# CELE_E04F6.9 Periplasmic protein in Caenorhabditis elegans [Q19064]

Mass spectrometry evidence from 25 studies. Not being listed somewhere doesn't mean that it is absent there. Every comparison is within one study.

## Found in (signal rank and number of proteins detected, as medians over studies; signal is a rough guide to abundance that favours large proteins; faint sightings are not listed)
• adult worm; #58 of 1900 (1 study)
• dauer larva; #180 of 3100 (1 study)
• whole worm; #200 of 1400 (1 study)
• whole organism; #1000 of 3800 (7 studies, 63 to 2500)
• whole body; #1200 of 4900 (6 studies, 470 to 2300)
• whole animal; #1600 of 4700 (4 studies, 850 to 2200)
• gonad; #1300 of 2500 (1 study)
• young adult; #2000 of 5200 (2 studies, 1200 to 2800)
• intestine; #1400 of 2100 (1 study)
• larva; #1800 of 3300 (1 study)

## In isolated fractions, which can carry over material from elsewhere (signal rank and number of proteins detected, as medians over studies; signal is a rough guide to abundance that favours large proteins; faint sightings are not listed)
• whole-animal lysate, soluble fraction; #190 of 4000 (1 study)

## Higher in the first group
• single whole adult Caenorhabditis elegans worms; adult day 10 vs adult day 1: 42x (n=10)
• single whole adult Caenorhabditis elegans worms; adult day 5 vs adult day 1: 38x (n=11)
• whole L1 larvae of Caenorhabditis elegans (wild type N2); UV-B (60 mJ/cm2, 6 h) vs mock treatment: 2.2x (n=5)
• whole L1 larvae of Caenorhabditis elegans lin-52(n771) mutants; UV-B (60 mJ/cm2, 6 h) vs mock treatment: 1.7x (n=5)
• insoluble protein aggregates from Caenorhabditis elegans; day 6 vs day 0, wild type: quantified only in wt D6 (n=3)
• whole adult C. elegans worms; day 5 vs day 1 of adulthood, wild type: 4.1x (n=4)
• whole adult C. elegans worms; day 15 vs day 1 of adulthood, wild type: 7x (n=4)
• whole adult C. elegans worms; daf-2(e1370) vs wild type, both at day 15 of adulthood: 2.6x (n=4)
• whole adult Caenorhabditis elegans worms fed E. coli HT115; adult day 12 vs adult day 2, both control RNAi: 8.4x (n=5)

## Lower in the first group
• single whole aged Caenorhabditis elegans worms; mobility class C vs mobility class A: 15x (n=10)
• single whole aged Caenorhabditis elegans worms; mobility class C vs mobility class B: 18x (n=10)
• whole daf-2(e1370) mutant Caenorhabditis elegans larvae; L3 larvae (exiting dauer) vs dauer larvae: 71x (n=3)
• whole 4-day-old adult Caenorhabditis elegans EG1285 unc-47p::GFP GABAergic reporter worms; 200 µg/mL silica nanoparticles vs water mock control: 1.9x (n=6)